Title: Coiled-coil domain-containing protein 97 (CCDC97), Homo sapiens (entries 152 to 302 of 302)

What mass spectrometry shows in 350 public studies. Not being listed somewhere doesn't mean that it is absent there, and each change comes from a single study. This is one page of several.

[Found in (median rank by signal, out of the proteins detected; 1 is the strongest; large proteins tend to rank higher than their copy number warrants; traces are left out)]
• NCI-H2030 cells; #4000 of 6200 (1 study)
• AsPC-1 cells; #4200 of 6700 (1 study)
• A375R cells; #3900 of 5600 (1 study)
• SK-N-BE(2) cells (Homo sapiens with Human alphaherpesvirus 3); #3900 of 5600 (1 study)
• K562 cells; #4500 of 7700 (7 studies, 1100 to 5600)
• prostate cancer cells; #5100 of 9600 (1 study)
• AML blasts; #4000 of 5800 (2 studies, 3500 to 4500)
• U1 cells (Homo sapiens with Human immunodeficiency virus 1); #4200 of 6400 (1 study)
• BJ-5ta cells; #4200 of 6400 (1 study)
• GAMG cells; #4500 of 7400 (1 study)
• induced neurons; #4600 of 7600 (3 studies, 4100 to 5800)
• embryoid bodies; #5200 of 9500 (1 study)
• SK-N-BE(2) cells; #4100 of 6000 (1 study)
• MCF7 cells; #4700 of 7800 (9 studies, middle half 3800 to 4900)
• SW620 cells; #4600 of 7300 (2 studies, 4400 to 4700)
• HPAC cells; #4200 of 6100 (1 study)
• embryonic stem cells; #5100 of 9000 (3 studies, 3300 to 5300)
• glioblastoma cells; #5000 of 8700 (2 studies, 3600 to 6400)
• Calu-3 cells (Homo sapiens with Severe acute respiratory syndrome coronavirus 2); #4600 of 7500 (2 studies, 4000 to 5300)
• H460 cells; #4300 of 6500 (1 study)
• H441 cells; #4700 of 7700 (2 studies, 4200 to 5200)
• COR-L24 cells; #4900 of 8500 (1 study)
• melanoma cells; #4600 of 7400 (1 study)
• MD55A3 cells; #4700 of 7700 (1 study)
• U-87 MG cells; #4600 of 7400 (1 study)
• SNU-C5 cells; #4800 of 8000 (1 study)
• EA.hy926 cells; #4800 of 7900 (2 studies, 3700 to 5900)
• SNU-C5 cells (Homo sapiens with Escherichia coli); #5200 of 9100 (1 study)
• PC-3 cells; #4700 of 7500 (3 studies, 3700 to 5600)
• cultured breast cell line; #4500 of 6900 (1 study)
• induced pluripotent stem cells; #4900 of 8000 (9 studies, middle half 4800 to 5200)
• SK-MEL-2 cells; #4400 of 6600 (1 study)
• TT cells; #5000 of 8100 (1 study)
• lung adenocarcinoma cells; #4700 of 7100 (2 studies, 3500 to 6000)
• fibroblasts; #4900 of 7500 (2 studies, 4800 to 4900)
• Ewing sarcoma cells; #4900 of 7300 (1 study)
• fibroblasts (Homo sapiens with Murine respirovirus); #4900 of 7300 (1 study)
• HaCaT cells; #5400 of 9000 (2 studies, 5100 to 5700)
• retinal pigment epithelium; #4900 of 7100 (1 study)
• MCF7 and T47D cells; #5000 of 7400 (1 study)
• iPSC-derived dopaminergic neurons; #5400 of 8800 (1 study)
• SW1990 cells; #4900 of 7000 (1 study)
• colon organoids; #5100 of 7500 (1 study)
• hESC-derived organoids; #5000 of 7200 (1 study)
• hTERT RPE-1 cells; #5000 of 7100 (1 study)
• NALM-6 cells; #5400 of 8100 (1 study)
• foreskin fibroblasts; #5700 of 9000 (1 study)
• KYSE-270 cells; #5500 of 8300 (1 study)
• SK-MEL-147 cells; #5500 of 8000 (1 study)
• D283 Med cells; #6000 of 9600 (1 study)
• iPSC-derived neural cells; #5700 of 8300 (1 study)
• PSN1 cells; #6100 of 8900 (1 study)
• NCI-H660 cells; #6500 of 9500 (1 study)
• Merkel cell carcinoma xenograft tumor (Homo sapiens with Mus musculus); #7200 of 11000 (1 study)

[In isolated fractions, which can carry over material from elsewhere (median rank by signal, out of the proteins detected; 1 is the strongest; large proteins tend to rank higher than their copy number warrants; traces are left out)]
• NGP cells, plasma membrane; #1600 of 5500 (1 study)
• LS1034 cells, culture medium; #1700 of 5700 (1 study)

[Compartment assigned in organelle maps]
• cytosol (UniProt gives nucleus); SGBS adipocytes, SGBS preadipocytes, iNeurons, A549 cells
• cytosol, including cytoskeleton (UniProt gives nucleus); HCC827 cells, U251 cells

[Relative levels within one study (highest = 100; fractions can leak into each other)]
• biliary tract cancer cell lines 100, bone cancer cell lines 91, haematopoietic and lymphoid cancer cell lines 69, endometrium cancer cell lines 68, down to pleura cancer cell lines 28
• Mono-Mac-6 cells 100, MM6 cells 94, ML-2 cells 78, RS4;11 cells 65, down to SKM-1 cells 23
• P30-OHKUBO cells 100, Kasumi-2 cells 87, 380 cells 84, MOLT-13 cells 79, down to DND-41 cells 32
• Jurkat cells 100, HEK293T cells 82, SK-N-AS cells 51, CAL-33 cells 32
• HEK293T cells 100, U2OS cells 74, HCT116 cells 57, RPE1 cells 41
• HuH-1 cells 100, Huh7 cells 94, HLF cells 70, HLE cells 68, down to PH5CH hepatocytes 22
• HuH-1 cells 100, Huh7 cells 94, HLF cells 70, HLE cells 68, down to PH5CM-LTb1 cells 16

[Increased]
• NS1 G184R vs NS1 G184 virus (F103/M106 background), in human A549 cells: 1.9× (n=6)
• heat shock vs control, in crude chromatin fraction of human HEK293 cells: 4.7× (n=3)
• heat shock followed by recovery vs control, in crude chromatin fraction of human HEK293 cells: 4× (n=3)
• AAV5 triple transfection (72 h) vs mock transfection, in human FreeStyle 293-F (HEK293) suspension cells: 1.7× (n=3)
• elesclomol with CuCl2 vs vehicle (DMSO), in human HT-1080 fibrosarcoma cells: 1.3× (n=3)
• day 1 vs day 0 of neuronal differentiation, in H9 human embryonic stem cells differentiating into induced neurons by NGN2 induction: 1.6× (n=2)
• day 4 vs day 0 of neuronal differentiation, in H9 human embryonic stem cells differentiating into induced neurons by NGN2 induction: 1.9× (n=2)
• day 6 vs day 0 of neuronal differentiation, in H9 human embryonic stem cells differentiating into induced neurons by NGN2 induction: 2× (n=2)
• day 8 vs day 0 of neuronal differentiation, in H9 human embryonic stem cells differentiating into induced neurons by NGN2 induction: 2.2× (n=2); this study has 2 more such comparisons
• HSV-1 (MOI 1, 5 days) vs mock infection, in human iPSC-derived (KOLF2.1J) neurons differentiated for 21 days: 1.8× (n=3)
• chronic BRAF-inhibitor resistant vs parental, both DMSO-treated, in human K029A melanoma cells: 1.3× (n=3)
• hepatocellular carcinoma tumor vs adjacent non-tumor tissue, in liver tissue from patients with hepatocellular carcinoma: 1.9× (n=124)
• FGF2 (24 h) vs control, in human MCF-7 breast cancer cells: 1.7× (n=3)
• doxycycline-induced EWSR1-FLI1 knockdown vs untreated, in human MHH-ES-1 Ewing sarcoma cells with doxycycline-inducible EWSR1-FLI1 shRNA: 1.7× (n=3)
• ONECUT2 induction with doxycycline vs uninduced, in human NCI-H510 small cell lung cancer cells with doxycycline-inducible ONECUT2: 1.5× (n=4)
• EZH2 inhibitor vs DMSO, in human OCI-Ly8 diffuse large B cell lymphoma cells: 1.5× (n=4)
• 5 uM brequinar (24 h) vs DMSO, in human PaTu-8988T pancreatic cancer cells: 1.4× (n=3)
• signet ring carcinoma cells vs non-cancerous epithelial cells, in laser-microdissected cells from formalin-fixed prostate tissue of a patient with signet ring cell carcinoma: 1.8× (n=3)
• day 18 vs day 0 of neuronal induction, 3D culture, in human ReNcell neural stem cells differentiated into neurons: 1.4× (n=2)
• 10-fold excess cysteine vs complete medium (24 h), in human SKBR3 cells: 2× (n=3)
• DON vs untreated, in human U1 promonocytic cells latently infected with HIV-1: 1.3× (n=3)
• DON vs untreated, in human U937 promonocytic cells: 1.4× (n=3)
• DON plus prostratin vs untreated, in human U937 promonocytic cells: 1.4× (n=3)

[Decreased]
• STBD1 siRNA knockdown vs control siRNA, in human clear cell renal cell carcinoma (ccRCC) cell line cells: 1.7× (n=3)
• tazemetostat vs DMSO, wild-type HIV-1 infection, in human CD4+ T cells infected in vitro with wild-type HIV-1: 1.6× (n=6)
• gefitinib-resistant HCC827/GR vs parental HCC827, in human HCC827 lung adenocarcinoma cells: 2.6× (n=3)
• MRPS27 knockout vs wild type, in human HEK293 cells: 1.7× (n=4)
• ATP5MG-tFT vs ILE-Deg-tFT expression, in human HEK293 Flp-In T-REx cells: 1.6× (n=4)
• NDUFB10 knockout vs wild type, in human HEK293T cells: 1.5× (n=3)
• PNPLA3-I148M vs wild-type PNPLA3, both treated with oleic acid for 16 h, in human Hep3B hepatoma cells with endogenous PNPLA3 (HiBiT-tagged): 1.3× (n=8)
• narciclasine (24 h) vs DMSO, in human HMC3 microglial cells: 1.6× (n=3)
• replicative senescent vs proliferative, in NP-40-soluble fraction of human IMR90 lung fibroblasts: 1.5× (n=4)
• replicative senescent vs proliferative, both ATP-supplemented, in NP-40-soluble fraction of human IMR90 lung fibroblasts: 1.5× (n=4)
• replicative senescence vs proliferative cells, in human IMR90 lung fibroblasts: 1.6× (n=4)
• induced hepatocytes vs iPSCs, both control, in induced hepatocytes differentiated from human iPSCs in culture vs human induced pluripotent stem cells: 1.5× (n=5)
• day 60 vs day 5 of maturation, cTnC D65A mutant, in human iPSC-derived cardiomyocytes: 4.9× (n=3)
• day 17 of differentiation vs day 0, in human induced pluripotent stem cells differentiated into keratinocytes in culture: 2.1× (n=5)
• day 14 of neuronal differentiation vs undifferentiated iPSCs, in human KOLF2.1J iPSCs differentiated into neurons in culture: 1.5× (n=5)
• day 21 of neuronal differentiation vs undifferentiated iPSCs, in human KOLF2.1J iPSCs differentiated into neurons in culture: 2.2× (n=5)
• day 11 of differentiation vs day 0 iPSCs, in human Ff-I01 iPSCs differentiated into hepatocyte-like cells in 2D culture: 1.4× (n=3)
• day 13 of differentiation vs day 0 iPSCs, in human Ff-I01 iPSCs differentiated into hepatocyte-like cells in 2D culture: 1.4× (n=3)
• day 17 of differentiation vs day 0 iPSCs, in human Ff-I01 iPSCs differentiated into hepatocyte-like cells in 2D culture: 3.5× (n=2)
• imatinib-resistant ImR vs parental K562, both drug-free, in human K562 chronic myeloid leukemia cells and their imatinib-resistant derivative ImR: 1.5× (n=4)
• palbociclib (7 days) vs DMSO, in serum-containing medium, in human MDA-MB-231 breast cancer cells: 2.2× (n=2)
• palbociclib (7 days) vs DMSO, serum-free medium for the last 24 h, in human MDA-MB-231 breast cancer cells: 1.7× (n=3)
• ALKAL2 with lorlatinib vs ALKAL2 alone, 24 h, in human NB1 neuroblastoma cells: 1.3× (n=2)
• radioresistant OE33R vs parental radiosensitive OE33P, in human OE33 oesophageal adenocarcinoma cells: 1.5× (n=4)
• MEK inhibitor (72 h) vs DMSO, in human high-grade serous ovarian cancer cells: quantified only in DMSO (n=3)
• day 59 duct-like organoids vs day 13 pancreatic progenitors, in pancreatic cells differentiated in vitro from human embryonic stem cell line HUES8: 1.4× (n=3)
• 500 nM brequinar (7 days) vs DMSO, in human PaTu-8902 pancreatic cancer cells: 1.7× (n=3)
• 5 uM brequinar (7 days) vs DMSO, in human PaTu-8902 pancreatic cancer cells: 1.4× (n=3)
• 10 µM TBBPS vs DMSO (4 days), in in vitro differentiated human SGBS adipocytes: quantified only in DMSO 4 days (n=4)
• FT671 vs DMSO, undifferentiated, in human SH-SY5Y neuroblastoma cells: 1.6× (n=3)
• retinoic acid in 10% FBS for 6 days vs undifferentiated, in human SH-SY5Y neuroblastoma cells: 2.5× (n=3)
• retinoic acid then retinoic acid plus TPA in 10% FBS for 6 days vs undifferentiated, in human SH-SY5Y neuroblastoma cells: 1.8× (n=3)
• retinoic acid in 3% FBS for 6 days vs undifferentiated, in human SH-SY5Y neuroblastoma cells: 4.5× (n=3)
• retinoic acid then retinoic acid plus TPA in 3% FBS for 6 days vs undifferentiated, in human SH-SY5Y neuroblastoma cells: 1.9× (n=3)
• differentiation for 10 days vs undifferentiated, wild type, in human SH-SY5Y neuroblastoma cells: 1.8× (n=3)
• hypoxia vs normoxia, both at pH 7.4, in human SW1222 colorectal cancer cells: 1.9× (n=3)
• hypoxia vs normoxia, both at pH 6.4, in human SW1222 colorectal cancer cells: 1.6× (n=3)
• SW620 vs SW480 cells, in human SW620 colorectal adenocarcinoma cells vs human SW480 colorectal adenocarcinoma cells: 1.7× (n=3)
• Semliki Forest virus infection vs mock, in human THP-1 cells: 1.9× (n=4)
• PMA-differentiated M0 macrophages vs undifferentiated THP-1 monocytes, in PMA-differentiated human THP-1 macrophages vs human THP-1 cells: 2.6× (n=3)
• aging vs control, in human WI-38 fibroblast cells: 2.7×

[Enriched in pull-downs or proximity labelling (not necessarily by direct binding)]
• BirA*-ARGLU1 pull-down vs BirA* alone, both vehicle-treated, in BioID streptavidin pull-downs of BirA*-ARGLU1 from human Flp-In T-REx 293 cells vs streptavidin pull-downs of BirA* control from human Flp-In T-REx 293 cells: quantified only in ARGLU1 vehicle (n=2)
• TTC33-EGFP pull-down vs non-tagged control, in anti-GFP pull-downs from human HEK293-derived cells: quantified only in TTC33-EGFP (n=3)
• MBP-TTC33 pull-down vs empty-vector control, in pull-downs from human HEK293 cells: quantified only in MBP-TTC33 (n=2)
• GFP-TRIB3 N-terminal deletion pull-down vs GFP alone, in anti-GFP pull-downs from human HEK293T cells transiently expressing GFP-fusion proteins: quantified only in TRIB3 dN (n=3)
• GFP-TRIB3 C-terminal deletion pull-down vs GFP alone, in anti-GFP pull-downs from human HEK293T cells transiently expressing GFP-fusion proteins: quantified only in TRIB3 dC (n=3)
• probe 5b (2 µM, 1 h) vs DMSO, in probe-labelled proteins enriched by NeutrAvidin pull-down from human Jurkat cells: 6.3× (n=3)

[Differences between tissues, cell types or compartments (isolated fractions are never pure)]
• nucleus vs cytosol, resting cells, in Homo sapiens CD4+ T cells: 2.4× lower (n=3)
• membrane/organelle fraction vs cytosol, resting cells, in Homo sapiens CD4+ T cells: 1.4× lower (n=3)
• nuclear fraction vs cytoplasmic fraction, in Homo sapiens HEK293F cells: 2.6× higher (n=4)
• HLE cells vs PH5CH hepatocytes, in Homo sapiens: 3.1× higher (n=3)
• PC3 vs 22RV1 cells, both vehicle controls in full medium, in Homo sapiens: 1.9× lower (n=2)

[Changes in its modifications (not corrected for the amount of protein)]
• S212 phosphorylation (Q96F63): 10% serum (10 min) vs untreated, in human cardiac myocytes (HCM) in culture: 1.5× lower (n=4)
• S212 phosphorylation (Q96F63): activation for 15 min vs unstimulated, in human Jurkat T cells: 2.4× lower (n=3)
• S212 phosphorylation (Q96F63): activation for 18 h vs unstimulated, in human Jurkat T cells: 3.4× lower (n=3)
• S221 phosphorylation (Q96F63): 10% serum (10 min) vs untreated, in human HepG2 cells: 25× lower (n=4)
• S257 phosphorylation (Q96F63): MRTX1257 (24 h) vs DMSO, in human NCI-H358 lung cancer cells: 1.6× higher (n=4)
• S257 phosphorylation (Q96F63): vvDD-IL2 vaccinia virus infection vs mock, in human PANC-1 pancreatic carcinoma cells: 1.4× lower (n=4)
• S264 phosphorylation (Q96F63): activation for 6 h vs unstimulated, in human Jurkat T cells: 1.6× lower (n=3)
• S264 phosphorylation (Q96F63): activation for 18 h vs unstimulated, in human Jurkat T cells: 1.5× lower (n=3)
• S264 phosphorylation (Q96F63): LB-100 (4 µM, 12 h) vs untreated, in human SW-480 colorectal adenocarcinoma cells: 2.1× lower (n=4)
• S275 phosphorylation (Q96F63): LB-100 (4 µM, 12 h) vs untreated, in human SW-480 colorectal adenocarcinoma cells: 1.7× higher (n=4)
• T31 phosphorylation (Q96F63): 30 min anti-IgM stimulation vs unstimulated, both with DMSO solvent, in human BL-2 Burkitt lymphoma cells: 2.1× lower (n=2)